Bacillus subtilis appF (Oligopeptide transport ATP-binding protein AppF)

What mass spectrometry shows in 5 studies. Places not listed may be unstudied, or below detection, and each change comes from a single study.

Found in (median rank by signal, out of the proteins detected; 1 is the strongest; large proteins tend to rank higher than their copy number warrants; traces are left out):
  pellicle biofilm — no. 710 of 2500 (1 study)
  cultured cells — no. 860 of 1600 (4 studies, 440 to 1200)

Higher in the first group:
  transition phase vs late exponential phase, wild type — Bacillus subtilis 168 cells grown in LB — quantified only in WT transition (n=4)

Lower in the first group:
  20 h vs 8 h of biofilm growth — pellicle biofilm of Bacillus subtilis NCIB 3610 — 2.2x (n=3)